# PTS system MurNAc-GlcNAc-specific EIIBC component (murP) in Staphylococcus aureus

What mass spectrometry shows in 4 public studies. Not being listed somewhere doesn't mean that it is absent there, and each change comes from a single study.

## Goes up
6 h vs 3 h of growth, in cells of Staphylococcus aureus USA300 LAC grown in TSB: 22x (n=4)
16 h vs 3 h of growth, in cells of Staphylococcus aureus USA300 LAC grown in TSB: 55x (n=4)
growth in milk vs growth on BHI, in Staphylococcus aureus JE2 (MRSA) cultures grown on agar: 4x (n=5)
growth in milk vs growth on bovine serum, in Staphylococcus aureus JE2 (MRSA) cultures grown on agar: 4.1x (n=5)

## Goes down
Stk1 (pknB) disruption vs control sdrE disruption, in Staphylococcus aureus USA300 JE2 transposon mutants grown overnight in Todd Hewitt broth: 1.6x (n=4)
500 µM 2,2-dipyridyl (6 h) vs untreated, in Staphylococcus aureus USA300 LAC wild-type cells grown in TSB: 6x (n=3)